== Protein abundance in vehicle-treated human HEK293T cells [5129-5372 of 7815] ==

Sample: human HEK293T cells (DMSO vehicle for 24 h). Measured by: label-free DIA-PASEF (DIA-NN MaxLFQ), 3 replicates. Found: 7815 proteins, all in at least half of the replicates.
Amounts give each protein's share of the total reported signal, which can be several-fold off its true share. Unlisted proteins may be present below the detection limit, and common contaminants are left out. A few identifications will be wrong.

NUDT15, Nucleotide triphosphate diphosphatase NUDT15 [Q9NV35] | 19 ppm
MARK3, MAP/microtubule affinity-regulating kinase 3 [P27448] | 19 ppm
BIN3, Bridging integrator 3 [Q9NQY0] | 19 ppm
CROT, Peroxisomal carnitine O-octanoyltransferase [Q9UKG9] | 19 ppm
LRIG1, Leucine-rich repeats and immunoglobulin-like domains protein 1 [Q96JA1] | 19 ppm
SLITRK5, SLIT and NTRK-like protein 5 [O94991] | 19 ppm
ZNF592, Zinc finger protein 592 [Q92610] | 19 ppm
ARL13B, ADP-ribosylation factor-like protein 13B [Q3SXY8] | 19 ppm
POM121C, Nuclear envelope pore membrane protein POM 121C [A8CG34] | 19 ppm
TBC1D17, TBC1 domain family member 17 [Q9HA65] | 19 ppm
KDM5B, Lysine-specific demethylase 5B [Q9UGL1] | 19 ppm
BRPF1, Peregrin [P55201] | 19 ppm
NDUFB2, NADH dehydrogenase [ubiquinone] 1 beta subcomplex subunit 2, mitochondrial [O95178] | 19 ppm
ZNF292, Zinc finger protein 292 [O60281] | 19 ppm
MUS81, Structure-specific endonuclease subunit MUS81 [Q96NY9] | 19 ppm
RBM23, Probable RNA-binding protein 23 [Q86U06] | 19 ppm
MOB3A, MOB kinase activator 3A [Q96BX8] | 19 ppm
TAF9, Transcription initiation factor TFIID subunit 9 [Q16594] | 19 ppm
FOXC1, Forkhead box protein C1 [Q12948] | 19 ppm
NENF, Neudesin [Q9UMX5] | 19 ppm
LRCH4, Leucine-rich repeat and calponin homology domain-containing protein 4 [O75427] | 19 ppm
LZTR1, Leucine-zipper-like transcriptional regulator 1 [Q8N653] | 19 ppm
FAM118A, Protein FAM118A [Q9NWS6] | 19 ppm
PRKD1, Serine/threonine-protein kinase D1 [Q15139] | 19 ppm
KIAA2013, Uncharacterized protein KIAA2013 [Q8IYS2] | 19 ppm
COX7A2L, Cytochrome c oxidase subunit 7A2-like, mitochondrial [O14548] | 19 ppm
SIX1/SIX2, Homeobox protein SIX1 [Q15475] | 19 ppm
POLR2L, DNA-directed RNA polymerases I, II, and III subunit RPABC5 [P62875] | 19 ppm
EEF2K, Eukaryotic elongation factor 2 kinase [O00418] | 19 ppm
GMNN, Geminin [O75496] | 19 ppm
CEP55, Centrosomal protein of 55 kDa [Q53EZ4] | 19 ppm
BORCS5, BLOC-1-related complex subunit 5 [Q969J3] | 19 ppm
BARD1, BRCA1-associated RING domain protein 1 [Q99728] | 19 ppm
PLEKHA1, Pleckstrin homology domain-containing family A member 1 [Q9HB21] | 19 ppm
EPS8, Epidermal growth factor receptor kinase substrate 8 [Q12929] | 19 ppm
GTSE1, G2 and S phase-expressed protein 1 [Q9NYZ3] | 19 ppm
FZD7, Frizzled-7 [O75084] | 19 ppm
PHF12, PHD finger protein 12 [Q96QT6] | 19 ppm
STX16, Syntaxin-16 [O14662] | 19 ppm
CERS5, Ceramide synthase 5 [Q8N5B7] | 19 ppm
GALK2, N-acetylgalactosamine kinase [Q01415] | 19 ppm
KIF20A, Kinesin-like protein KIF20A [O95235] | 19 ppm
PANK3, Pantothenate kinase 3 [Q9H999] | 19 ppm
ZEB2, Zinc finger E-box-binding homeobox 2 [O60315] | 19 ppm
ATG101, Autophagy-related protein 101 [Q9BSB4] | 19 ppm
FBXO5, F-box only protein 5 [Q9UKT4] | 19 ppm
IGSF8, Immunoglobulin superfamily member 8 [Q969P0] | 19 ppm
REPIN1, DNA-binding protein REPIN1 [Q9BWE0] | 19 ppm
MID2, Probable E3 ubiquitin-protein ligase MID2 [Q9UJV3] | 19 ppm
CCDC168, Leucine-rich repeat transmembrane protein CCDC168 [Q8NDH2] | 19 ppm
NFIB, Nuclear factor 1 B-type [O00712] | 19 ppm
BCORL1, BCL-6 corepressor-like protein 1 [Q5H9F3] | 19 ppm
KIF20B, Kinesin-like protein KIF20B [Q96Q89] | 19 ppm
UBE2T, Ubiquitin-conjugating enzyme E2 T [Q9NPD8] | 19 ppm
DFFB, DNA fragmentation factor subunit beta [O76075] | 18 ppm
RXRB, Retinoic acid receptor RXR-beta [P28702] | 18 ppm
ADCY6, Adenylate cyclase type 6 [O43306] | 18 ppm
BAP1, Ubiquitin carboxyl-terminal hydrolase BAP1 [Q92560] | 18 ppm
NUDT1, Oxidized purine nucleoside triphosphate hydrolase [P36639] | 18 ppm
TAOK1, Serine/threonine-protein kinase TAO1 [Q7L7X3] | 18 ppm
IFT52, Intraflagellar transport protein 52 homolog [Q9Y366] | 18 ppm
DOCK3, Dedicator of cytokinesis protein 3 [Q8IZD9] | 18 ppm
CD320, CD320 antigen [Q9NPF0] | 18 ppm
DHDDS, Dehydrodolichyl diphosphate synthase complex subunit DHDDS [Q86SQ9] | 18 ppm
RFTN1, Raftlin [Q14699] | 18 ppm
NUS1, Dehydrodolichyl diphosphate synthase complex subunit NUS1 [Q96E22] | 18 ppm
ECT2, Protein ECT2 [Q9H8V3] | 18 ppm
CIAO3, Cytosolic iron-sulfur assembly component 3 [Q9H6Q4] | 18 ppm
ZFP36L2, mRNA decay activator protein ZFP36L2 [P47974] | 18 ppm
Mgu, Uroporphyrinogen-III synthase [P10746] | 18 ppm
ACTR6, Actin-related protein 6 [Q9GZN1] | 18 ppm
RPL31, Large ribosomal subunit protein eL31 [P62899] | 18 ppm
ZNF777, Zinc finger protein 777 [Q9ULD5] | 18 ppm
MBD4, Methyl-CpG-binding domain protein 4 [O95243] | 18 ppm
DLX5/DLX2, Homeobox protein DLX-5 [P56178] | 18 ppm
MRPL43, Large ribosomal subunit protein mL43 [Q8N983] | 18 ppm
ULK1, Serine/threonine-protein kinase ULK1 [O75385] | 18 ppm
SCML1, Sex comb on midleg-like protein 1 [Q9UN30] | 18 ppm
VPS39, Vam6/Vps39-like protein [Q96JC1] | 18 ppm
LARP6, La-related protein 6 [Q9BRS8] | 18 ppm
SNAPC4, snRNA-activating protein complex subunit 4 [Q5SXM2] | 18 ppm
TOLLIP, Toll-interacting protein [Q9H0E2] | 18 ppm
POT1, Protection of telomeres protein 1 [Q9NUX5] | 18 ppm
FAM20B, Glycosaminoglycan xylosylkinase [O75063] | 18 ppm
MAP3K2, Mitogen-activated protein kinase kinase kinase 2 [Q9Y2U5] | 18 ppm
ZBTB40, Zinc finger and BTB domain-containing protein 40 [Q9NUA8] | 18 ppm
WDR59, GATOR2 complex protein WDR59 [Q6PJI9] | 18 ppm
UEVLD, Ubiquitin-conjugating enzyme E2 variant 3 [Q8IX04] | 18 ppm
YIPF3, Protein YIPF3 [Q9GZM5] | 18 ppm
AKAP10, A-kinase anchor protein 10, mitochondrial [O43572] | 18 ppm
FHIP1B, FHF complex subunit HOOK-interacting protein 1B [Q8N612] | 18 ppm
CCDC8, Coiled-coil domain-containing protein 8 [Q9H0W5] | 18 ppm
TYW1, S-adenosyl-L-methionine-dependent tRNA 4-demethylwyosine synthase TYW1 [Q9NV66] | 18 ppm
TEDC1, Tubulin epsilon and delta complex protein 1 [Q86SX3] | 18 ppm
PIAS4, E3 SUMO-protein ligase PIAS4 [Q8N2W9] | 18 ppm
TAF1, Transcription initiation factor TFIID subunit 1 [P21675] | 18 ppm
ISCA1, Iron-sulfur cluster assembly 1 homolog, mitochondrial [Q9BUE6] | 18 ppm
ZHX2, Zinc fingers and homeoboxes protein 2 [Q9Y6X8] | 18 ppm
DOCK5, Dedicator of cytokinesis protein 5 [Q9H7D0] | 18 ppm
CASKIN2, Caskin-2 [Q8WXE0] | 18 ppm
REPS1, RalBP1-associated Eps domain-containing protein 1 [Q96D71] | 18 ppm
CECR2, Chromatin remodeling regulator CECR2 [Q9BXF3] | 18 ppm
GPC6, Glypican-6 [Q9Y625] | 18 ppm
PNPLA8, Calcium-independent phospholipase A2-gamma [Q9NP80] | 18 ppm
RABL2B, Rab-like protein 2B [Q9UNT1] | 18 ppm
LAMA1, Laminin subunit alpha-1 [P25391] | 18 ppm
ARHGAP12, Rho GTPase-activating protein 12 [Q8IWW6] | 18 ppm
MVB12A, Multivesicular body subunit 12A [Q96EY5] | 18 ppm
FKRP, Ribitol 5-phosphate transferase FKRP [Q9H9S5] | 18 ppm
ABCB6, ATP-binding cassette sub-family B member 6 [Q9NP58] | 18 ppm
FADS2, Acyl-CoA 6-desaturase [O95864] | 18 ppm
THTPA, Thiamine-triphosphatase [Q9BU02] | 18 ppm
CABLES1, CDK5 and ABL1 enzyme substrate 1 [Q8TDN4] | 18 ppm
ELP6, Elongator complex protein 6 [Q0PNE2] | 18 ppm
EXTL2, Exostosin-like 2 [Q9UBQ6] | 18 ppm
MRPL55, Large ribosomal subunit protein mL55 [Q7Z7F7] | 18 ppm
ARHGAP21, Rho GTPase-activating protein 21 [Q5T5U3] | 18 ppm
DCAF10, DDB1- and CUL4-associated factor 10 [Q5QP82] | 18 ppm
AGO1, Protein argonaute-1 [Q9UL18] | 18 ppm
AXIN1, Axin-1 [O15169] | 18 ppm
H6PD, GDH/6PGL endoplasmic bifunctional protein [O95479] | 18 ppm
GOLM2, Protein GOLM2 [Q6P4E1] | 18 ppm
NIN, Ninein [Q8N4C6] | 18 ppm
KCTD9, BTB/POZ domain-containing protein KCTD9 [Q7L273] | 18 ppm
SNRPD2, Small nuclear ribonucleoprotein Sm D2 [P62316] | 18 ppm
XYLT2, Xylosyltransferase 2 [Q9H1B5] | 18 ppm
DNAH12, Dynein axonemal heavy chain 12 [Q6ZR08] | 18 ppm
NAT1, Arylamine N-acetyltransferase 1 [P18440] | 18 ppm
NAGLU, Alpha-N-acetylglucosaminidase [P54802] | 18 ppm
CDK17, Cyclin-dependent kinase 17 [Q00537] | 18 ppm
DOCK9, Dedicator of cytokinesis protein 9 [Q9BZ29] | 18 ppm
BBS7, BBSome complex member BBS7 [Q8IWZ6] | 18 ppm
CENPU, Centromere protein U [Q71F23] | 18 ppm
PGM2L1, Glucose 1,6-bisphosphate synthase [Q6PCE3] | 18 ppm
LAMB2, Laminin subunit beta-2 [P55268] | 18 ppm
PARL, Presenilin-associated rhomboid-like protein, mitochondrial [Q9H300] | 18 ppm
CHPF2, Chondroitin sulfate glucuronyltransferase [Q9P2E5] | 18 ppm
IFT122, Intraflagellar transport protein 122 homolog [Q9HBG6] | 18 ppm
INTS12, Integrator complex subunit 12 [Q96CB8] | 18 ppm
NFKBIE, NF-kappa-B inhibitor epsilon [O00221] | 18 ppm
CENPN, Centromere protein N [Q96H22] | 18 ppm
ATP6V1F, V-type proton ATPase subunit F [Q16864] | 18 ppm
CLCN2, Chloride channel protein 2 [P51788] | 18 ppm
FOXO3, Forkhead box protein O3 [O43524] | 18 ppm
PTAR1, Protein prenyltransferase alpha subunit repeat-containing protein 1 [Q7Z6K3] | 18 ppm
SPARC, SPARC [P09486] | 18 ppm
ANXA1, Annexin A1 [P04083] | 18 ppm
NSRP1, Nuclear speckle splicing regulatory protein 1 [Q9H0G5] | 18 ppm
C9orf78, Splicing factor C9orf78 [Q9NZ63] | 18 ppm
PRMT9, Protein arginine N-methyltransferase 9 [Q6P2P2] | 18 ppm
MAD2L2, Mitotic spindle assembly checkpoint protein MAD2B [Q9UI95] | 18 ppm
MAP2K3, Dual specificity mitogen-activated protein kinase kinase 3 [P46734] | 18 ppm
CLSPN, Claspin [Q9HAW4] | 18 ppm
MFAP3, Microfibril-associated glycoprotein 3 [P55082] | 18 ppm
ASL, Argininosuccinate lyase [P04424] | 18 ppm
MTFR2, Mitochondrial fission regulator 2 [Q6P444] | 18 ppm
ERBB2, Receptor tyrosine-protein kinase erbB-2 [P04626] | 18 ppm
NMRAL1, NmrA-like family domain-containing protein 1 [Q9HBL8] | 18 ppm
GPATCH11, G patch domain-containing protein 11 [Q8N954] | 18 ppm
TYW5, tRNA wybutosine-synthesizing protein 5 [A2RUC4] | 18 ppm
RILPL1, RILP-like protein 1 [Q5EBL4] | 18 ppm
FBRS, Probable fibrosin-1 [Q9HAH7] | 18 ppm
BRD9, Bromodomain-containing protein 9 [Q9H8M2] | 18 ppm
MMADHC, Cobalamin trafficking protein CblD [Q9H3L0] | 18 ppm
NCK2, Cytoplasmic protein NCK2 [O43639] | 18 ppm
FBXL15, F-box/LRR-repeat protein 15 [Q9H469] | 17 ppm
ANKRD46, Ankyrin repeat domain-containing protein 46 [Q86W74] | 17 ppm
SNX15, Sorting nexin-15 [Q9NRS6] | 17 ppm
PHRF1, PHD and RING finger domain-containing protein 1 [Q9P1Y6] | 17 ppm
CASP8, Caspase-8 [Q14790] | 17 ppm
HAUS1, HAUS augmin-like complex subunit 1 [Q96CS2] | 17 ppm
SMAD2, Mothers against decapentaplegic homolog 2 [Q15796] | 17 ppm
TRAPPC13, Trafficking protein particle complex subunit 13 [A5PLN9] | 17 ppm
INSR, Insulin receptor [P06213] | 17 ppm
CENPI, Centromere protein I [Q92674] | 17 ppm
BLOC1S3, Biogenesis of lysosome-related organelles complex 1 subunit 3 [Q6QNY0] | 17 ppm
NUCB2, Nucleobindin-2 [P80303] | 17 ppm
MANF, Mesencephalic astrocyte-derived neurotrophic factor [P55145] | 17 ppm
CCDC138, Coiled-coil domain-containing protein 138 [Q96M89] | 17 ppm
POLR1G, DNA-directed RNA polymerase I subunit RPA34 [O15446] | 17 ppm
TRMT13, tRNA:m(4)X modification enzyme TRM13 homolog [Q9NUP7] | 17 ppm
C3orf38, Uncharacterized protein C3orf38 [Q5JPI3] | 17 ppm
CDK10, Cyclin-dependent kinase 10 [Q15131] | 17 ppm
COL4A2, Collagen alpha-2(IV) chain [P08572] | 17 ppm
STAT6, Signal transducer and activator of transcription 6 [P42226] | 17 ppm
TBC1D31, TBC1 domain family member 31 [Q96DN5] | 17 ppm
ZNF845, Zinc finger protein 845 [Q96IR2] | 17 ppm
KCTD10, BTB/POZ domain-containing adapter for CUL3-mediated RhoA degradation protein 3 [Q9H3F6] | 17 ppm
ANTXR1, Anthrax toxin receptor 1 [Q9H6X2] | 17 ppm
C3orf33, Protein C3orf33 [Q6P1S2] | 17 ppm
UAP1L1, UDP-N-acetylhexosamine pyrophosphorylase-like protein 1 [Q3KQV9] | 17 ppm
TMEM30A, Cell cycle control protein 50A [Q9NV96] | 17 ppm
SLX9, Ribosome biogenesis protein SLX9 homolog [Q9NSI2] | 17 ppm
RTN4IP1, NAD(P)H oxidoreductase RTN4IP1, mitochondrial [Q8WWV3] | 17 ppm
FHIP2A, FHF complex subunit HOOK interacting protein 2A [Q5W0V3] | 17 ppm
ABCD1, ATP-binding cassette sub-family D member 1 [P33897] | 17 ppm
CASTOR2, Cytosolic arginine sensor for mTORC1 subunit 2 [A6NHX0] | 17 ppm
ACSS2, Acetyl-coenzyme A synthetase, cytoplasmic [Q9NR19] | 17 ppm
DENND11, DENN domain-containing protein 11 [A4D1U4] | 17 ppm
ZBED1, E3 SUMO-protein ligase ZBED1 [O96006] | 17 ppm
UNC5B, Netrin receptor UNC5B [Q8IZJ1] | 17 ppm
UNC13B, Protein unc-13 homolog B [O14795] | 17 ppm
IFT46, Intraflagellar transport protein 46 homolog [Q9NQC8] | 17 ppm
PTCD2, Pentatricopeptide repeat-containing protein 2, mitochondrial [Q8WV60] | 17 ppm
MRPL49, Large ribosomal subunit protein mL49 [Q13405] | 17 ppm
CANT1, Soluble calcium-activated nucleotidase 1 [Q8WVQ1] | 17 ppm
TBC1D25, TBC1 domain family member 25 [Q3MII6] | 17 ppm
SQLE, Squalene monooxygenase [Q14534] | 17 ppm
RAD23A, UV excision repair protein RAD23 homolog A [P54725] | 17 ppm
BLOC1S4, Biogenesis of lysosome-related organelles complex 1 subunit 4 [Q9NUP1] | 17 ppm
ITM2B, Integral membrane protein 2B [Q9Y287] | 17 ppm
CLGN, Calmegin [O14967] | 17 ppm
IFT57, Intraflagellar transport protein 57 homolog [Q9NWB7] | 17 ppm
SF3B6, Splicing factor 3B subunit 6 [Q9Y3B4] | 17 ppm
SDK1, Protein sidekick-1 [Q7Z5N4] | 17 ppm
GMFB, Glia maturation factor beta [P60983] | 17 ppm
PICK1, PRKCA-binding protein [Q9NRD5] | 17 ppm
ABL2, Tyrosine-protein kinase ABL2 [P42684] | 17 ppm
SLC31A1, High affinity copper uptake protein 1 [O15431] | 17 ppm
RHOF, Rho-related GTP-binding protein RhoF [Q9HBH0] | 17 ppm, detected in 2 of 3
RBL1, Retinoblastoma-like protein 1 [P28749] | 17 ppm
TDRD7, Tudor domain-containing protein 7 [Q8NHU6] | 17 ppm
PPP2R2D, Serine/threonine-protein phosphatase 2A 55 kDa regulatory subunit B delta isoform [Q66LE6] | 17 ppm
PRMT7, Protein arginine N-methyltransferase 7 [Q9NVM4] | 17 ppm
SCAP, Sterol regulatory element-binding protein cleavage-activating protein [Q12770] | 17 ppm
NSL1, Kinetochore-associated protein NSL1 homolog [Q96IY1] | 17 ppm
HSCB, Iron-sulfur cluster co-chaperone protein HscB [Q8IWL3] | 17 ppm
MMP15, Matrix metalloproteinase-15 [P51511] | 17 ppm
PHC1, Polyhomeotic-like protein 1 [P78364] | 17 ppm
HEMK2, Methyltransferase HEMK2 [Q9Y5N5] | 17 ppm
DIP2A, Disco-interacting protein 2 homolog A [Q14689] | 17 ppm
APLP2, Amyloid beta precursor like protein 2 [Q06481] | 17 ppm
SPECC1, Cytospin-B [Q5M775] | 17 ppm
UPP1, Uridine phosphorylase 1 [Q16831] | 17 ppm
MSL3, MSL complex subunit 3 [Q8N5Y2] | 17 ppm
RASA1, Ras GTPase-activating protein 1 [P20936] | 17 ppm
SLC26A2, Sulfate transporter [P50443] | 17 ppm
STK35, Serine/threonine-protein kinase 35 [Q8TDR2] | 17 ppm
ORC1, Origin recognition complex subunit 1 [Q13415] | 17 ppm
CAMKV, CaM kinase-like vesicle-associated protein [Q8NCB2] | 17 ppm
SLC27A2, Long-chain fatty acid transport protein 2 [O14975] | 17 ppm
CEP76, Centrosomal protein of 76 kDa [Q8TAP6] | 17 ppm
SLU7, Pre-mRNA-splicing factor SLU7 [O95391] | 17 ppm
IMPA2, Inositol monophosphatase 2 [O14732] | 17 ppm